**CAST, Calpastatin in Bos taurus**

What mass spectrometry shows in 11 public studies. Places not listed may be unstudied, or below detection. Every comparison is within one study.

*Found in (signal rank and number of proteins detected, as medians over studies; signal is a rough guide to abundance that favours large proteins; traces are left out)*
  testis  no. 220 of 4400 (1 study)
  granulosa cells  no. 390 of 4100 (1 study)
  MDBK cells  no. 460 of 3100 (1 study)
  endometrial epithelial cells  no. 340 of 1700 (1 study)
  MDBK cells (Bos taurus with Caprine alphaherpesvirus 1)  no. 500 of 3100 (1 study)
  myoblasts  no. 680 of 4800 (1 study)
  corpus luteum  no. 460 of 1700 (1 study)
  skeletal muscle  no. 440 of 940 (1 study)
  anterior pituitary  no. 1400 of 3800 (1 study)
  blastocyst  no. 1100 of 2300 (1 study)

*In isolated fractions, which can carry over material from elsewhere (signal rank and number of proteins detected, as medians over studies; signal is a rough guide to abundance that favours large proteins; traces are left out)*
  heart, mitochondria  no. 450 of 3500 (1 study)

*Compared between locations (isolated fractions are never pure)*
  outer cortex region 1 vs outer cortex region 2 [soluble fraction of lens cortex fiber cells from bovine lenses]: 1.8-fold higher (n=4)
  outer cortex region 2 vs inner cortex [soluble fraction of lens cortex fiber cells from bovine lenses]: 1.7-fold higher (n=4)